== TCDM_08555 ERGIC and golgi family 3, Trypanosoma cruzi ==

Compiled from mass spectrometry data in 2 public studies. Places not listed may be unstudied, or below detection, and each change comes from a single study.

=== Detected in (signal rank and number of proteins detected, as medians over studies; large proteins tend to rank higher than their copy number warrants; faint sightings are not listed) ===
- cultured cells (Trypanosoma cruzi with Rattus norvegicus)	#530 of 3100 (1 study)
- cultured cells	#2200 of 3400 (2 studies, 2100 to 2400)

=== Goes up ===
- metacyclic trypomastigotes vs epimastigotes, in Trypanosoma cruzi Sylvio X10 metacyclic trypomastigotes purified from culture vs Trypanosoma cruzi Sylvio X10 epimastigotes from axenic culture: 2.2x (n=4)
- amastigotes vs epimastigotes, in Trypanosoma cruzi Sylvio X10 amastigotes purified from infected H9-C2 cardiomyocyte cultures vs Trypanosoma cruzi Sylvio X10 epimastigotes from axenic culture: 6.5x (n=4)
- cell-derived trypomastigotes vs epimastigotes, in Trypanosoma cruzi Sylvio X10 cell culture-derived trypomastigotes from infected H9-C2 cardiomyocyte cultures vs Trypanosoma cruzi Sylvio X10 epimastigotes from axenic culture: 5.7x (n=4)